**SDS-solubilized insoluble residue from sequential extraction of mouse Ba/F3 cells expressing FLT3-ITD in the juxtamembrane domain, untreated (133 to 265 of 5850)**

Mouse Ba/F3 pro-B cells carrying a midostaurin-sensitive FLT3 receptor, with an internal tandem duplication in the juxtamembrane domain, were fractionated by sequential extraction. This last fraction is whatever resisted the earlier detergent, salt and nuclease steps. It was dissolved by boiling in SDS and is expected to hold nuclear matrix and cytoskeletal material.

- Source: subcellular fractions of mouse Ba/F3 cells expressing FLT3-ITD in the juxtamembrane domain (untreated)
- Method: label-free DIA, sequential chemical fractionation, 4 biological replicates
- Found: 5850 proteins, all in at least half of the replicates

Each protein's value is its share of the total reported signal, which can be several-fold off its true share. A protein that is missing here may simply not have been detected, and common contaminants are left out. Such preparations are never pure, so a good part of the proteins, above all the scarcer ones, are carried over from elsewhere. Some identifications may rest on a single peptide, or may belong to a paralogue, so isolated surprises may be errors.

Heatr1: 0.1%; Rpn2 (Dolichyl-diphosphooligosaccharide--protein glycosyltransferase subunit 2): 0.1%, annotated in: endoplasmic reticulum; Bclaf1 (Bcl-2-associated transcription factor 1): 0.1%, annotated in: cytoplasm and nucleus; Cisd2 (CDGSH iron-sulfur domain-containing protein 2): 0.1%, annotated in: endoplasmic reticulum and mitochondrion; Canx (Calnexin): 0.1%, annotated in: endoplasmic reticulum and mitochondrion; Sf3b2 (Splicing factor 3B subunit 2): 0.1%, annotated in: nucleus; Snrpe (Small nuclear ribonucleoprotein E): 0.1%, annotated in: cytoplasm and cytosol; Pfn1 (Profilin-1): 0.1%, annotated in: cytoplasm and cytoskeleton; Ssb (Lupus La protein homolog): 0.1%, annotated in: nucleus; Srsf9 (Serine/arginine-rich splicing factor 9): 0.099%, annotated in: nucleus; Rbbp4 (Histone-binding protein RBBP4): 0.097%, annotated in: nucleus and chromosome; Rps4x (Small ribosomal subunit protein eS4): 0.097%, annotated in: cytoplasm and nucleus; Mki67 (Proliferation marker protein Ki-67): 0.095%, annotated in: chromosome and nucleus; Pcbp2 (Poly(rC)-binding protein 2): 0.095%, annotated in: nucleus and cytoplasm; Pkm (Pyruvate kinase PKM): 0.095%, annotated in: cytoplasm and nucleus; Thrap3 (Thyroid hormone receptor-associated protein 3): 0.094%, annotated in: nucleus and nucleoplasm; Wdr36: 0.093%; Ddx18 (ATP-dependent RNA helicase DDX18): 0.093%, annotated in: nucleus and nucleolus; Atp5mg (ATP synthase F(0) complex subunit g, mitochondrial): 0.092%, annotated in: mitochondrion; Matr3 (Matrin-3): 0.092%, annotated in: nucleus; Ssr4 (Translocon-associated protein subunit delta): 0.091%, annotated in: endoplasmic reticulum; Rpl7 (Large ribosomal subunit protein uL30): 0.091%, annotated in: cytoplasm; Rpl31 (Large ribosomal subunit protein eL31): 0.09%, annotated in: cytoplasm; Ranbp2 (E3 SUMO-protein ligase RanBP2): 0.089%, annotated in: nucleus and nuclear pore complex; Nup210 (Nuclear pore membrane glycoprotein 210): 0.089%, annotated in: nucleus and nuclear pore complex; Rps19 (Small ribosomal subunit protein eS19): 0.089%, annotated in: cytoplasm and nucleus; U2af2 (Splicing factor U2AF 65 kDa subunit): 0.088%, annotated in: nucleus; Pwp2 (Periodic tryptophan protein 2 homolog): 0.088%, annotated in: nucleus and nucleolus; Atp5f1d (ATP synthase F(1) complex subunit delta, mitochondrial): 0.087%, annotated in: mitochondrion.
Asph (Aspartyl/asparaginyl beta-hydroxylase): 0.086%, annotated in: endoplasmic reticulum and sarcoplasmic reticulum membrane; Shmt2 (Serine hydroxymethyltransferase, mitochondrial): 0.086%, annotated in: mitochondrion and cytoplasm; Snrnp70 (U1 small nuclear ribonucleoprotein 70 kDa): 0.086%, annotated in: nucleus and nucleoplasm; Ddx39a (ATP-dependent RNA helicase DDX39A): 0.085%, annotated in: nucleus and cytoplasm; Baz1b (Tyrosine-protein kinase BAZ1B): 0.085%, annotated in: nucleus; Mdh2 (Malate dehydrogenase, mitochondrial): 0.085%, annotated in: mitochondrion; Smarca5 (SWI/SNF-related matrix-associated actin-dependent regulator of chromatin subfamily A member 5): 0.084%, annotated in: nucleus and chromosome; Cebpe (CCAAT/enhancer-binding protein epsilon): 0.083%, annotated in: nucleus; Rps5 (Small ribosomal subunit protein uS7): 0.083%, annotated in: cytoplasm and nucleus; Ppia (Peptidyl-prolyl cis-trans isomerase A): 0.083%, annotated in: cytoplasm and secreted; Gtpbp4 (GTP-binding protein 4): 0.083%, annotated in: nucleus and nucleolus; Npm3 (Nucleoplasmin-3): 0.082%, annotated in: nucleus and nucleolus; Rps15a (Small ribosomal subunit protein uS8): 0.082%, annotated in: cytoplasm and nucleus; Rps20 (Small ribosomal subunit protein uS10): 0.082%, annotated in: cytoplasm; Mlec (Malectin): 0.082%, annotated in: endoplasmic reticulum; Srsf2 (Serine/arginine-rich splicing factor 2): 0.082%, annotated in: nucleus and nucleoplasm; Rps11 (Small ribosomal subunit protein uS17): 0.082%, annotated in: cytoplasm and nucleus; Dhx15 (ATP-dependent RNA helicase DHX15): 0.081%, annotated in: nucleus and nucleolus; Rps16 (Small ribosomal subunit protein uS9): 0.081%, annotated in: cytoplasm and nucleus; C1qbp (Complement component 1 Q subcomponent-binding protein, mitochondrial): 0.081%, annotated in: mitochondrion and nucleus; Rbm14 (RNA-binding protein 14): 0.081%, annotated in: nucleus and nucleolus; Ftsj3 (pre-rRNA 2'-O-ribose RNA methyltransferase FTSJ3): 0.081%, annotated in: nucleus and nucleolus; Eftud2 (116 kDa U5 small nuclear ribonucleoprotein component): 0.08%, annotated in: nucleus; Tra2a (Transformer-2 protein homolog alpha): 0.079%, annotated in: nucleus; Hspe1 (10 kDa heat shock protein, mitochondrial): 0.078%, annotated in: mitochondrion; Mogs (Mannosyl-oligosaccharide glucosidase): 0.077%, annotated in: endoplasmic reticulum; Kpnb1 (Importin subunit beta-1): 0.077%, annotated in: cytoplasm and nucleus; Nup98 (Nuclear pore complex protein Nup98-Nup96): 0.077%, annotated in: nucleus and nuclear pore complex; Ddx27 (Probable ATP-dependent RNA helicase DDX27): 0.077%, annotated in: nucleus and nucleolus.
Rpl23a (Large ribosomal subunit protein uL23): 0.077%, annotated in: cytoplasm and nucleus; Cox5a (Cytochrome c oxidase subunit 5A, mitochondrial): 0.076%, annotated in: mitochondrion; Hp1bp3 (Heterochromatin protein 1-binding protein 3): 0.076%, annotated in: nucleus and chromosome; Rab5c (Ras-related protein Rab-5C): 0.076%, annotated in: cell membrane and early endosome membrane; Eif6 (Eukaryotic translation initiation factor 6): 0.076%, annotated in: cytoplasm and nucleus; Rcc2 (Protein RCC2): 0.075%, annotated in: nucleus and nucleolus; Rpl3 (Large ribosomal subunit protein uL3): 0.075%, annotated in: nucleus and nucleolus; Nup62 (Nuclear pore glycoprotein p62): 0.075%, annotated in: nucleus and nuclear pore complex; Hnrnpdl (Heterogeneous nuclear ribonucleoprotein D-like): 0.074%, annotated in: nucleus and cytoplasm; Rpl8 (Large ribosomal subunit protein uL2): 0.074%, annotated in: cytoplasm; Ddx17 (Probable ATP-dependent RNA helicase DDX17): 0.074%, annotated in: nucleus and nucleolus; Pdia3 (Protein disulfide-isomerase A3): 0.074%, annotated in: endoplasmic reticulum and melanosome; Anp32b (Acidic leucine-rich nuclear phosphoprotein 32 family member B): 0.073%, annotated in: nucleus; Eif4a3 (Eukaryotic initiation factor 4A-III): 0.073%, annotated in: nucleus and cytoplasm; Cox4i1 (Cytochrome c oxidase subunit 4 isoform 1, mitochondrial): 0.073%, annotated in: mitochondrion; Atp5md: 0.072%; Rpl19 (Large ribosomal subunit protein eL19): 0.071%, annotated in: cytoplasm; Spcs3 (Signal peptidase complex subunit 3): 0.071%, annotated in: endoplasmic reticulum; Nol6 (Nucleolar protein 6): 0.071%, annotated in: nucleus and nucleolus; Bysl (Bystin): 0.071%, annotated in: cytoplasm and nucleus; Ssr3 (Translocon-associated protein subunit gamma): 0.07%, annotated in: endoplasmic reticulum; Srsf6 (Serine/arginine-rich splicing factor 6): 0.07%, annotated in: nucleus; Nup35 (Nucleoporin NUP35): 0.07%, annotated in: nucleus and nuclear pore complex; Sap18 (Histone deacetylase complex subunit SAP18): 0.07%, annotated in: nucleus and cytoplasm; Ruvbl1 (RuvB-like 1): 0.069%, annotated in: nucleus and nucleoplasm; Utp14a (U3 small nucleolar RNA-associated protein 14 homolog A): 0.069%, annotated in: nucleus and nucleolus; Atp5me (ATP synthase F(0) complex subunit e, mitochondrial): 0.069%, annotated in: mitochondrion; Slc25a4 (ADP/ATP translocase 1): 0.069%, annotated in: mitochondrion and membrane; Brwd1 (Bromodomain and WD repeat-containing protein 1): 0.069%, annotated in: cytoplasm and nucleus.
Dek (Protein DEK): 0.068%, annotated in: nucleus; Top1 (DNA topoisomerase 1): 0.068%, annotated in: nucleus and nucleolus; Prpf19 (Pre-mRNA-processing factor 19): 0.068%, annotated in: nucleus and nucleoplasm; Wdr43 (WD repeat-containing protein 43): 0.067%, annotated in: nucleus and nucleolus; Kpna2 (Importin subunit alpha-1): 0.067%, annotated in: cytoplasm and nucleus; Srrm2 (Serine/arginine repetitive matrix protein 2): 0.067%, annotated in: nucleus; Rps17 (Small ribosomal subunit protein eS17): 0.067%, annotated in: cytoplasm and nucleus; Nat10 (RNA cytidine acetyltransferase): 0.067%, annotated in: nucleus and nucleolus; Atad1 (Outer mitochondrial transmembrane helix translocase): 0.067%, annotated in: mitochondrion and peroxisome; Tpr (Nucleoprotein TPR): 0.067%, annotated in: nucleus and nuclear pore complex; Nup153 (Nuclear pore complex protein Nup153): 0.066%, annotated in: nucleus and nuclear pore complex; Hmga1 (High mobility group protein HMG-I/HMG-Y): 0.066%, annotated in: nucleus and chromosome; Rpl21 (Large ribosomal subunit protein eL21): 0.066%, annotated in: cytoplasm and cytosol; Nsa2 (Ribosome biogenesis protein NSA2 homolog): 0.066%, annotated in: nucleus and nucleolus; Mtco2 (Cytochrome c oxidase subunit 2): 0.066%, annotated in: mitochondrion; Acin1 (Apoptotic chromatin condensation inducer in the nucleus): 0.066%, annotated in: nucleus and nucleoplasm; Pdcd11 (Protein RRP5 homolog): 0.065%, annotated in: nucleus and nucleolus; Ppib (Peptidyl-prolyl cis-trans isomerase B): 0.065%, annotated in: endoplasmic reticulum and melanosome; Prpf8 (Pre-mRNA-processing-splicing factor 8): 0.065%, annotated in: nucleus; Sf3b6 (Splicing factor 3B subunit 6): 0.065%, annotated in: nucleus; Ddx39b (Spliceosome RNA helicase Ddx39b): 0.065%, annotated in: nucleus and cytoplasm; Tbl3 (Transducin beta-like protein 3): 0.065%, annotated in: nucleus and nucleolus; Rcc1 (Regulator of chromosome condensation): 0.065%, annotated in: nucleus and chromosome; Acta1 (Actin, alpha skeletal muscle): 0.064%, annotated in: cytoplasm and cytoskeleton; Snrpf (Small nuclear ribonucleoprotein F): 0.064%, annotated in: cytoplasm and cytosol; Mak16 (Protein MAK16 homolog): 0.064%, annotated in: nucleus and nucleolus; Ebna1bp2 (Probable rRNA-processing protein EBP2): 0.064%, annotated in: nucleus and nucleolus; Chchd3 (MICOS complex subunit Mic19): 0.064%, annotated in: mitochondrion and cytoplasm; Lyar (Cell growth-regulating nucleolar protein): 0.063%, annotated in: nucleus and nucleolus.
Cbln4 (Cerebellin-4): 0.063%, annotated in: secreted and synapse; Rp1 (Oxygen-regulated protein 1): 0.063%, annotated in: cytoplasm and cytoskeleton; Snrnp200 (U5 small nuclear ribonucleoprotein 200 kDa helicase): 0.063%, annotated in: nucleus; Son (Protein SON): 0.062%, annotated in: nucleus; Rpl35a (Large ribosomal subunit protein eL33): 0.062%, annotated in: cytoplasm; Ruvbl2 (RuvB-like 2): 0.062%, annotated in: nucleus and nucleoplasm; Imp4 (U3 small nucleolar ribonucleoprotein protein IMP4): 0.062%, annotated in: nucleus and nucleolus; Mtdh (Protein LYRIC): 0.062%, annotated in: endoplasmic reticulum and nucleus; Khdrbs1 (KH domain-containing, RNA-binding, signal transduction-associated protein 1): 0.062%, annotated in: nucleus and cytoplasm; Rpl15 (Large ribosomal subunit protein eL15): 0.061%, annotated in: cytoplasm; Dnah7b: 0.061%; Trcg1 (Taste receptor cell protein 1): 0.061%; Polr2c (DNA-directed RNA polymerase II subunit RPB3): 0.061%, annotated in: nucleus; Mta2 (Metastasis-associated protein MTA2): 0.06%, annotated in: nucleus; Rpl24 (Large ribosomal subunit protein eL24): 0.06%, annotated in: cytoplasm; Incenp (Inner centromere protein): 0.059%, annotated in: chromosome and centromere; Bop1 (Ribosome biogenesis protein BOP1): 0.059%, annotated in: nucleus and nucleolus.